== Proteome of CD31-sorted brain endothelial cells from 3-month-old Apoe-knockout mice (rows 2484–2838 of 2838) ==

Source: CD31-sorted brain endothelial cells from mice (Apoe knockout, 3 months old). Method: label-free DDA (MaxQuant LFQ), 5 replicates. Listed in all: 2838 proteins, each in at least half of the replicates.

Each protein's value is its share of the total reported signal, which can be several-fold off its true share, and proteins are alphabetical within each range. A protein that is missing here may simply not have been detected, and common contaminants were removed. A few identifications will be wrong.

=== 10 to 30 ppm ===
• Abcb10 – ATP-binding cassette sub-family B member 10, mitochondrial [Q9JI39]
• Acad10 – Acyl-CoA dehydrogenase family member 10 [Q8K370]
• Acad12 – Acyl-Coenzyme A dehydrogenase family, member 12 [D3Z7X0]
• Acsf3 – Malonate--CoA ligase ACSF3, mitochondrial [Q3URE1]
• Adprs – ADP-ribosylhydrolase ARH3 [Q8CG72]
• Adss1 – Adenylosuccinate synthetase isozyme 1 [P28650]
• Ago1/Ago3/Ago4 – Protein argonaute-1 [Q8CJG1]
• Ahsg – Alpha-2-HS-glycoprotein [P29699]
• Aip – AH receptor-interacting protein [O08915]
• Aldh3b1 – Aldehyde dehydrogenase family 3 member B1 [Q80VQ0]
• Alg14 – UDP-N-acetylglucosamine transferase subunit ALG14 [Q9D081]
• Alox12 – Polyunsaturated fatty acid lipoxygenase ALOX12 [P39655]
• Aox1 – Aldehyde oxidase 1 [O54754]
• Appl2 – DCC-interacting protein 13-beta [Q8K3G9]
• Aprt – Adenine phosphoribosyltransferase [P08030]
• Arf2 – ADP-ribosylation factor 2 [Q8BSL7]
• Arfgap1 – ADP-ribosylation factor GTPase-activating protein 1 [Q9EPJ9]
• Arfgef2 – Brefeldin A-inhibited guanine nucleotide-exchange protein 2 [A2A5R2]
• Arfrp1 – ADP-ribosylation factor-related protein 1 [Q8BXL7]
• Ate1 – Arginyl-tRNA--protein transferase 1 [Q9Z2A5]
• Atg5 – Autophagy protein 5 [Q99J83]
• Atp6ap2 – Renin receptor [Q9CYN9]
• Atp6v0a2 – V-type proton ATPase 116 kDa subunit a 2 [P15920]
• B3gat3 – Galactosylgalactosylxylosylprotein 3-beta-glucuronosyltransferase 3 [P58158]
• Baiap2 – BAR/IMD domain-containing adapter protein 2 [Q8BKX1]
• Baiap2l1 – BAR/IMD domain-containing adapter protein 2-like 1 [Q9DBJ3]
• Bak1 – Bcl-2 homologous antagonist/killer [O08734]
• Bcas1 – Breast carcinoma-amplified sequence 1 homolog [Q80YN3]
• Bin2 – Bridging integrator 2 [D3Z6Q9]
• Bmpr2 – Bone morphogenetic protein receptor type-2 [O35607]
• Bnip2 – BCL2/adenovirus E1B 19 kDa protein-interacting protein 2 [O54940]
• Bud31 – Protein BUD31 homolog [Q6PGH1]
• Calml4 – Calmodulin-like protein 4 [Q91WQ9]
• Camk2a – Calcium/calmodulin-dependent protein kinase type II subunit alpha [P11798]
• Card19 – Caspase recruitment domain-containing protein 19 [Q9D1I2]
• Ccdc124 – Coiled-coil domain-containing protein 124 [Q9D8X2]
• Cdh3 – Cadherin-3 [P10287]
• Cdkn1b – Cyclin-dependent kinase inhibitor 1B [P46414]
• Cdkn2aip – CDKN2A-interacting protein [Q8BI72]
• Chp1 – Calcineurin B homologous protein 1 [P61022]
• Clcn7 – H(+)/Cl(-) exchange transporter 7 [O70496]
• Cnrip1 – CB1 cannabinoid receptor-interacting protein 1 [Q5M8N0]
• Commd3 – COMM domain-containing protein 3 [Q63829]
• Commd9 – COMM domain-containing protein 9 [Q8K2Q0]
• Cox7a2l – Cytochrome c oxidase subunit 7A2-like, mitochondrial [Q61387]
• Cryl1 – Lambda-crystallin homolog [Q99KP3]
• Ctnnal1 – Alpha-catulin [O88327]
• Ctnnbl1 – Beta-catenin-like protein 1 [Q9CWL8]
• Ctsc – Dipeptidyl peptidase 1 [P97821]
• Dcun1d1 – DCN1-like protein 1 [Q9QZ73]
• Denr – Density-regulated protein [Q9CQJ6]
• Derl1 – Derlin-1 [Q99J56]
• Dhrs3 – Short-chain dehydrogenase/reductase 3 [O88876]
• Dip2b – Disco-interacting protein 2 homolog B [Q3UH60]
• Dmac2l – ATP synthase subunit s, mitochondrial [Q9CRA7]
• Dnajb4 – DnaJ homolog subfamily B member 4 [Q9D832]
• Dnajc19 – Mitochondrial import inner membrane translocase subunit TIM14 [Q9CQV7]
• Dnajc7 – DnaJ homolog subfamily C member 7 [Q9QYI3]
• Dnm1 – Dynamin-1 [P39053]
• Drap1 – Dr1-associated corepressor [Q9D6N5]
• Drg1 – Developmentally-regulated GTP-binding protein 1 [P32233]
• Dtymk – Thymidylate kinase [P97930]
• Echdc3 – Enoyl-CoA hydratase domain-containing protein 3, mitochondrial [Q9D7J9]
• Efr3a – Protein EFR3 homolog A [Q8BG67]
• Eif1ax – Eukaryotic translation initiation factor 1A, X-chromosomal [Q8BMJ3]
• Elavl3 – ELAV-like protein 3 [Q60900]
• Elovl1 – Very long chain fatty acid elongase 1 [Q9JLJ5]
• Elp1 – Elongator complex protein 1 [Q7TT37]
• Eml3 – Echinoderm microtubule-associated protein-like 3 [Q8VC03]
• Entpd5 – Ectonucleoside triphosphate diphosphohydrolase 5 [Q9WUZ9]
• Epn3 – Epsin-3 [Q91W69]
• Erlin1 – Erlin-1 [Q91X78]
• Exoc3 – Exocyst complex component 3 [Q6KAR6]
• Extl2 – Exostosin-like 2 [Q9ES89]
• Fam107b – Protein FAM107B [Q3TGF2]
• Fam114a2 – Protein FAM114A2 [Q8VE88]
• Fam177a1 – Protein FAM177A1 [Q8BR63]
• Fam3c – Protein FAM3C [Q91VU0]
• Fbxl20 – F-box/LRR-repeat protein 20 [Q9CZV8]
• Fcsk – L-fucose kinase [Q7TMC8]
• Fermt3 – Fermitin family homolog 3 [Q8K1B8]
• Fga – Fibrinogen alpha chain [E9PV24]
• Fgg – Fibrinogen gamma chain [Q8VCM7]
• Fuom – Fucose mutarotase [Q8R2K1]
• Fxr2 – RNA-binding protein FXR2 [Q9WVR4]
• Gapvd1 – GTPase-activating protein and VPS9 domain-containing protein 1 [Q6PAR5]
• Gatc – Glutamyl-tRNA(Gln) amidotransferase subunit C, mitochondrial [Q8CBY0]
• Gimap1 – GTPase IMAP family member 1 [P70224]
• Gmpr – GMP reductase 1 [Q9DCZ1]
• Gpx8 – Probable glutathione peroxidase 8 [Q9D7B7]
• Gsk3a – Glycogen synthase kinase-3 alpha [Q2NL51]
• Gtpbp1 – GTP-binding protein 1 [O08582]
• Gys1 – Glycogen [starch] synthase, muscle [Q9Z1E4]
• Hars2 – Histidine--tRNA ligase, mitochondrial [Q99KK9]
• Heatr5b – HEAT repeat-containing protein 5B [Q8C547]
• Hexim1 – Protein HEXIM1 [Q8R409]
• Hk2 – Hexokinase-2 [O08528]
• Hspb8 – Heat shock protein beta-8 [Q9JK92]
• Htatsf1 – 17S U2 SnRNP complex component HTATSF1 [Q8BGC0]
• Ifi35 – Interferon-induced 35 kDa protein homolog [Q9D8C4]
• Ift22 – Intraflagellar transport protein 22 homolog [Q9DAI2]
• Ilkap – Integrin-linked kinase-associated serine/threonine phosphatase 2C [Q8R0F6]
• Irf2bpl – Probable E3 ubiquitin-protein ligase IRF2BPL [Q8K3X4]
• Ist1 – IST1 homolog [Q9CX00]
• Itgb3 – Integrin beta-3 [O54890]
• Itpkb – Kinase [B2RXC2]
• Itprid2 – Protein ITPRID2 [Q922B9]
• Jpt1 – Jupiter microtubule associated homolog 1 [P97825]
• Kpna6 – Importin subunit alpha-7 [O35345]
• Lactb – Serine beta-lactamase-like protein LACTB, mitochondrial [Q9EP89]
• Lamtor2 – Ragulator complex protein LAMTOR2 [Q9JHS3]
• Larp7 – La-related protein 7 [Q05CL8]
• Ldah – Lipid droplet-associated hydrolase [Q8BVA5]
• Letmd1 – LETM1 domain-containing protein 1 [Q924L1]
• Llgl2 – LLGL scribble cell polarity complex component 2 [Q3TJ91]
• Lman2l – VIP36-like protein [P59481]
• Lmbrd2 – G-protein coupled receptor-associated protein LMBRD2 [Q8C561]
• Lmod1 – Leiomodin-1 [Q8BVA4]
• Lpcat1 – Lysophosphatidylcholine acyltransferase 1 [Q3TFD2]
• Ltc4s – Leukotriene C4 synthase [Q60860]
• Ly75 – Lymphocyte antigen 75 [Q60767]
• Macroh2a2 – Core histone macro-H2A.2 [Q8CCK0]
• Map7 – Ensconsin [O88735]
• Mcts1/Mcts2 – Malignant T-cell-amplified sequence 1 [Q9DB27]
• Mcur1 – Mitochondrial calcium uniporter regulator 1 [Q9CXD6]
• Mgst3 – Glutathione S-transferase 3, mitochondrial [Q9CPU4]
• Mindy2 – Ubiquitin carboxyl-terminal hydrolase MINDY-2 [Q6PDI6]
• Mon2 – Protein MON2 homolog [Q80TL7]
• Mpo – Myeloperoxidase [P11247]
• Mrpl21 – Large ribosomal subunit protein bL21m [Q9D1N9]
• Mrpl23 – Large ribosomal subunit protein uL23m [O35972]
• Mrpl28 – Large ribosomal subunit protein bL28m [Q9D1B9]
• Mrpl37 – Large ribosomal subunit protein mL37 [Q921S7]
• Mrpl40 – Large ribosomal subunit protein mL40 [Q9Z2Q5]
• Mrpl50 – Large ribosomal subunit protein mL50 [Q8VDT9]
• Mrps23 – Small ribosomal subunit protein mS23 [Q8VE22]
• Mrps28 – Small ribosomal subunit protein bS1m [Q9CY16]
• Mrps7 – Small ribosomal subunit protein uS7m [Q80X85]
• Mrps9 – Small ribosomal subunit protein uS9m [Q9D7N3]
• Msra – Mitochondrial peptide methionine sulfoxide reductase [Q9D6Y7]
• Mtmr9 – Myotubularin-related protein 9 [Q9Z2D0]
• Napb – Beta-soluble NSF attachment protein [P28663]
• Ncbp1 – Nuclear cap-binding protein subunit 1 [Q3UYV9]
• Nhsl2 – NHS-like protein 2 [B1AXH1]
• Nisch – Nischarin [Q80TM9]
• Nln – Neurolysin, mitochondrial [Q91YP2]
• Nrbp1 – Nuclear receptor-binding protein [Q99J45]
• Nt5c – 5'(3')-deoxyribonucleotidase, cytosolic type [Q9JM14]
• Nt5dc2 – 5'-nucleotidase domain containing 2 [A0A2I3BR81]
• Nudt12 – NAD-capped RNA hydrolase NUDT12 [Q9DCN1]
• Nudt2 – Bis(5'-nucleosyl)-tetraphosphatase [asymmetrical] [P56380]
• Nudt3 – Diphosphoinositol polyphosphate phosphohydrolase 1 [Q9JI46]
• Nup188 – Nucleoporin NUP188 [Q6ZQH8]
• Nup50 – Nuclear pore complex protein Nup50 [Q9JIH2]
• Nxf1 – Nuclear RNA export factor 1 [Q99JX7]
• Nxn – Nucleoredoxin [P97346]
• Os9 – Protein OS-9 [Q8K2C7]
• Oscp1 – Protein OSCP1 [Q8BHW2]
• Pacs1 – Phosphofurin acidic cluster sorting protein 1 [Q8K212]
• Pacsin1 – Protein kinase C and casein kinase substrate in neurons protein 1 [Q61644]
• Parp1 – Poly [ADP-ribose] polymerase 1 [P11103]
• Pawr – PRKC apoptosis WT1 regulator protein [Q925B0]
• Pcsk1n – ProSAAS [Q9QXV0]
• Pdia5 – Protein disulfide-isomerase A5 [Q921X9]
• Pdk1 – [Pyruvate dehydrogenase (acetyl-transferring)] kinase isozyme 1, mitochondrial [Q8BFP9]
• Pdzd11 – PDZ domain-containing protein 11 [Q9CZG9]
• Pex11b – Peroxisomal membrane protein 11B [Q9Z210]
• Pfdn5 – Prefoldin subunit 5 [Q9WU28]
• Pip4p2 – Type 2 phosphatidylinositol 4,5-bisphosphate 4-phosphatase [Q9CZX7]
• Pkn1 – Serine/threonine-protein kinase N1 [P70268]
• Pkp4 – Plakophilin-4 [Q68FH0]
• Pla2g7 – Platelet-activating factor acetylhydrolase [Q60963]
• Plcb4 – Phosphoinositide phospholipase C [Q91UZ1]
• Plcg2 – 1-phosphatidylinositol 4,5-bisphosphate phosphodiesterase gamma-2 [Q8CIH5]
• Plcl1 – Inactive phospholipase C-like protein 1 [Q3USB7]
• Pls1 – Plastin-1 [Q3V0K9]
• Polr2b – DNA-directed RNA polymerase II subunit RPB2 [Q8CFI7]
• Ppih – Peptidyl-prolyl cis-trans isomerase H [Q9D868]
• Ppp2r5e – Serine/threonine-protein phosphatase 2A 56 kDa regulatory subunit epsilon isoform [Q61151]
• Ppp6r1 – Serine/threonine-protein phosphatase 6 regulatory subunit 1 [Q7TSI3]
• Pptc7 – Protein phosphatase PTC7 homolog [Q6NVE9]
• Prkag1 – 5'-AMP-activated protein kinase subunit gamma-1 [O54950]
• Prkcd/Prkcq – Protein kinase C delta type [P28867]
• Prrc1 – Protein PRRC1 [Q3UPH1]
• Prxl2b – Prostamide/prostaglandin F synthase [Q9DB60]
• Ptdss2 – Phosphatidylserine synthase 2 [Q9Z1X2]
• Ptpn6 – Tyrosine-protein phosphatase non-receptor type 6 [P29351]
• Q6PIU9 – Uncharacterized protein FLJ45252 homolog
• Rab31 – Ras-related protein Rab-31 [Q921E2]
• Rab9a – Ras-related protein Rab-9A [Q9R0M6]
• Rad23a – UV excision repair protein RAD23 homolog A [P54726]
• Rae1 – mRNA export factor [Q8C570]
• Rai14 – Ankycorbin [Q9EP71]
• Ralgapb – Ral GTPase-activating protein subunit beta [Q8BQZ4]
• Reep2 – Receptor expression-enhancing protein 2 [Q8VCD6]
• Relch – RAB11-binding protein RELCH [Q148V7]
• Retreg3 – Reticulophagy regulator 3 [Q9CQV4]
• Rhot2 – Mitochondrial Rho GTPase 2 [Q8JZN7]
• Rimoc1 – RAB7A-interacting MON1-CCZ1 complex subunit 1 [Q8BR90]
• Rmdn2 – Regulator of microtubule dynamics protein 2 [Q8BSE0]
• Rnf114 – E3 ubiquitin-protein ligase RNF114 [Q9ET26]
• Rsl1d1 – Ribosomal L1 domain-containing protein 1 [Q8BVY0]
• Sars2 – Serine--tRNA ligase, mitochondrial [Q9JJL8]
• Scfd2 – Sec1 family domain-containing protein 2 [Q8BTY8]
• Scly – Selenocysteine lyase [Q9JLI6]
• Sco1 – Protein SCO1 homolog, mitochondrial [Q5SUC9]
• Sec11c – Signal peptidase complex catalytic subunit SEC11C [Q9D8V7]
• Serpine2 – Glia-derived nexin [Q07235]
• Sgpp1 – Sphingosine-1-phosphate phosphatase 1 [Q9JI99]
• Skt – Sickle tail protein [A2AQ25]
• Slc12a7 – Solute carrier family 12 member 7 [Q9WVL3]
• Slc25a40 – Mitochondrial glutathione transporter SLC25A40 [Q8BGP6]
• Slc27a4 – Long-chain fatty acid transport protein 4 [Q91VE0]
• Slc30a7 – Zinc transporter 7 [Q9JKN1]
• Slc5a3 – Sodium/myo-inositol cotransporter [Q9JKZ2]
• Slc9a1 – Sodium/hydrogen exchanger 1 [Q61165]
• Snrpe – Small nuclear ribonucleoprotein E [P62305]
• Son – Protein SON [Q9QX47]
• Sp100 – Nuclear autoantigen Sp-100 [O35892]
• Stag2 – Cohesin subunit SA-2 [O35638]
• Stat1 – Signal transducer and activator of transcription 1 [P42225]
• Stub1 – E3 ubiquitin-protein ligase CHIP [Q9WUD1]
• Stx5 – Syntaxin-5 [Q8K1E0]
• Supt4h1b/Supt4h1a – Transcription elongation factor SPT4-B [Q9Z199]
• Supv3l1 – ATP-dependent RNA helicase SUPV3L1, mitochondrial [Q80YD1]
• Syn2 – Synapsin-2 [Q64332]
• Syt1 – Synaptotagmin-1 [P46096]
• Tagln3 – Transgelin-3 [Q9R1Q8]
• Tamm41 – Phosphatidate cytidylyltransferase, mitochondrial [Q3TUH1]
• Tbc1d2 – TBC1 domain family member 2A [B1AVH7]
• Tbc1d9b – TBC1 domain family member 9B [Q5SVR0]
• Tcaf2 – TRPM8 channel-associated factor 2 [Q921K8]
• Tdrkh – Tudor and KH domain-containing protein [Q80VL1]
• Tes – Testin [P47226]
• Thoc2 – THO complex subunit 2 [B1AZI6]
• Thoc3 – THO complex subunit 3 [Q8VE80]
• Thyn1 – Thymocyte nuclear protein 1 [Q91YJ3]
• Timm17b – Mitochondrial import inner membrane translocase subunit Tim17-B [Q9Z0V7]
• Tm9sf1 – Transmembrane 9 superfamily member 1 [Q9DBU0]
• Tmed1 – Transmembrane emp24 domain-containing protein 1 [Q3V009]
• Tmod1 – Tropomodulin-1 [P49813]
• Tmtc3 – Protein O-mannosyl-transferase TMTC3 [Q8BRH0]
• Tns3 – Tensin-3 [Q5SSZ5]
• Tra2a – Transformer-2 protein homolog alpha [Q6PFR5]
• Trappc12 – Trafficking protein particle complex subunit 12 [Q8K2L8]
• Trappc13 – Trafficking protein particle complex subunit 13 [Q3TIR1]
• Trip12 – E3 ubiquitin-protein ligase TRIP12 [G5E870]
• Tsnax – Translin-associated protein X [Q9QZE7]
• Tspan9 – Tetraspanin-9 [Q8BJU2]
• Tubg1/Tubg2 – Tubulin gamma-1 chain [P83887]
• Tusc3 – Dolichyl-diphosphooligosaccharide--protein glycosyltransferase subunit TUSC3 [Q8BTV1]
• Ube4a – Ubiquitin conjugation factor E4 A [E9Q735]
• Ubqln2 – Ubiquilin-2 [Q9QZM0]
• Ubxn7 – UBX domain-containing protein 7 [Q6P5G6]
• Uqcc2 – Ubiquinol-cytochrome c reductase complex assembly factor 2 [Q9CQY6]
• Usp10 – Ubiquitin carboxyl-terminal hydrolase 10 [P52479]
• Usp19 – Ubiquitin carboxyl-terminal hydrolase 19 [Q3UJD6]
• Vbp1 – Prefoldin subunit 3 [P61759]
• Vmp1 – Vacuole membrane protein 1 [Q99KU0]
• Vps26c – Vacuolar protein sorting-associated protein 26C [O35075]
• Vps28 – Vacuolar protein sorting-associated protein 28 homolog [Q9D1C8]
• Vps35l – VPS35 endosomal protein-sorting factor-like [Q8BWQ6]
• Vps37c – Vacuolar protein sorting-associated protein 37C [Q8R105]
• Vps52 – Vacuolar protein sorting-associated protein 52 homolog [Q8C754]
• Vsnl1 – Visinin-like protein 1 [P62761]
• Vta1 – Vacuolar protein sorting-associated protein VTA1 homolog [Q9CR26]
• Washc5 – WASH complex subunit 5 [Q8C2E7]
• Wbp11 – WW domain-binding protein 11 [Q923D5]
• Wdr54 – WD repeat-containing protein 54 [Q9R0D8]
• Yipf3 – Protein YIPF3 [Q3UDR8]
• Ythdf2 – YTH domain-containing family protein 2 [Q91YT7]

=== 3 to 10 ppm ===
• Afap1l2 – Actin filament-associated protein 1-like 2 [Q5DTU0]
• Angel2 – Protein angel homolog 2 [Q8K1C0]
• Ank2 – Ankyrin-2 [Q8C8R3]
• Atl1 – Atlastin-1 [Q8BH66]
• Cad – Multifunctional protein CAD [B2RQC6]
• Calb1 – Calbindin [P12658]
• Cherp – Calcium homeostasis endoplasmic reticulum protein [Q8CGZ0]
• Clstn1 – Calsyntenin-1 [Q9EPL2]
• Cnot1 – CCR4-NOT transcription complex subunit 1 [Q6ZQ08]
• Csnk1g2/Csnk1g3/Csnk1g1 – Casein kinase I isoform gamma-2 [Q8BVP5]
• Ctps2 – CTP synthase 2 [P70303]
• Cyp2a5/Cyp2a4 – Cytochrome P450 2A5 [P20852]
• Ddx3y – ATP-dependent RNA helicase DDX3Y [Q62095]
• Ddx42 – ATP-dependent RNA helicase DDX42 [Q810A7]
• Dennd4c – DENN domain-containing protein 4C [A6H8H2]
• Dnajb1 – DnaJ homolog subfamily B member 1 [Q9QYJ3]
• Eefsec – Selenocysteine-specific elongation factor [Q9JHW4]
• Elmo2 – Engulfment and cell motility protein 2 [Q8BHL5]
• Endog – Endonuclease G, mitochondrial [O08600]
• Fam210b – Protein FAM210B, mitochondrial [Q9D8B6]
• Flvcr2 – Choline/ethanolamine transporter FLVCR2 [Q91X85]
• Gbf1 – Golgi-specific brefeldin A-resistance guanine nucleotide exchange factor 1 [Q6DFZ1]
• Ghdc – GH3 domain-containing protein [Q99J23]
• Gstt2 – Glutathione S-transferase theta-2 [Q61133]
• Idi1 – Isopentenyl-diphosphate Delta-isomerase 1 [P58044]
• Ifit1 – Antiviral innate immune response effector IFIT1 [Q64282]
• Igfbp2 – Insulin-like growth factor-binding protein 2 [P47877]
• Ipo4 – Importin-4 [Q8VI75]
• Isg20l2 – Interferon-stimulated 20 kDa exonuclease-like 2 [Q3U1G5]
• Jagn1 – Protein jagunal homolog 1 [Q5XKN4]
• Jam3 – Junctional adhesion molecule C [Q9D8B7]
• Larp1 – La-related protein 1 [Q6ZQ58]
• Lsm14a – Protein LSM14 homolog A [Q8K2F8]
• Mad1l1 – Mitotic spindle assembly checkpoint protein MAD1 [Q9WTX8]
• Man2a2 – Alpha-mannosidase 2x [Q8BRK9]
• Miga1 – Mitoguardin 1 [Q4QQM5]
• Mospd2 – Motile sperm domain-containing protein 2 [Q9CWP6]
• Mrpl19 – Large ribosomal subunit protein bL19m [Q9D338]
• Mrpl24 – Large ribosomal subunit protein uL24m [Q9CQ06]
• Mrpl4 – Large ribosomal subunit protein uL4m [Q9DCU6]
• Mrps17 – Small ribosomal subunit protein uS17m [Q9CQE3]
• Naa15 – N-alpha-acetyltransferase 15, NatA auxiliary subunit [Q80UM3]
• Ncdn – Neurochondrin [Q9Z0E0]
• Ndufaf3 – NADH dehydrogenase [ubiquinone] 1 alpha subcomplex assembly factor 3 [Q9JKL4]
• Ndufaf5 – Arginine-hydroxylase NDUFAF5, mitochondrial [A2APY7]
• Nefm – Neurofilament medium polypeptide [P08553]
• Neu1 – Sialidase-1 [O35657]
• Nhlrc2 – NHL repeat-containing protein 2 [Q8BZW8]
• Nsun2 – RNA cytosine C(5)-methyltransferase NSUN2 [Q1HFZ0]
• Nufip2 – FMR1-interacting protein NUFIP2 [Q5F2E7]
• Paip1 – Polyadenylate-binding protein-interacting protein 1 [Q8VE62]
• Papss1 – Bifunctional 3'-phosphoadenosine 5'-phosphosulfate synthase 1 [Q60967]
• Pde12 – 2',5'-phosphodiesterase 12 [Q3TIU4]
• Pdpr – Pyruvate dehydrogenase phosphatase regulatory subunit, mitochondrial [Q7TSQ8]
• Pgap1 – GPI inositol-deacylase [Q3UUQ7]
• Pitpnm1 – Membrane-associated phosphatidylinositol transfer protein 1 [O35954]
• Plekhf2 – Pleckstrin homology domain-containing family F member 2 [Q91WB4]
• Polr2i – DNA-directed RNA polymerase II subunit RPB9 [P60898]
• Ppm1h – Protein phosphatase 1H [Q3UYC0]
• Ptgfrn – Prostaglandin F2 receptor negative regulator [Q9WV91]
• Rab3gap2 – Rab3 GTPase-activating protein non-catalytic subunit [Q8BMG7]
• Rars2 – Probable arginine--tRNA ligase, mitochondrial [Q3U186]
• Raver1 – Ribonucleoprotein PTB-binding 1 [Q9CW46]
• Rfk – Riboflavin kinase [Q8CFV9]
• Sap18 – Histone deacetylase complex subunit SAP18 [O55128]
• Sec24d – SEC24 homolog D, COPII coat complex component [Q6NXL1]
• Selenoo – Protein adenylyltransferase SelO, mitochondrial [Q9DBC0]
• Sf3b4 – Splicing factor 3B subunit 4 [Q8QZY9]
• Slc39a4 – Zinc transporter ZIP4 [Q78IQ7]
• Snca – Alpha-synuclein [O55042]
• Sptbn2 – Spectrin beta chain [Q68FG2]
• Stam2 – Signal transducing adapter molecule 2 [O88811]
• Tmem87a – Transmembrane protein 87A [Q8BXN9]
• Tmod2 – Tropomodulin-2 [Q9JKK7]
• Tpbg – Trophoblast glycoprotein [Q9Z0L0]
• Tpk1 – Thiamine pyrophosphokinase 1 [Q9R0M5]
• Uba6 – Ubiquitin-like modifier-activating enzyme 6 [Q8C7R4]
• Uck1 – Uridine-cytidine kinase 1 [P52623]
• Umps – Uridine 5'-monophosphate synthase [P13439]
• Wdr7 – WD repeat-containing protein 7 [Q920I9]
• Yars2 – Tyrosine--tRNA ligase, mitochondrial [Q8BYL4]
• Zc3h15 – Zinc finger CCCH domain-containing protein 15 [Q3TIV5]

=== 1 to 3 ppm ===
• Ces1d – Carboxylesterase 1D [Q8VCT4]
• Ggt7 – Glutathione hydrolase 7 [Q99JP7]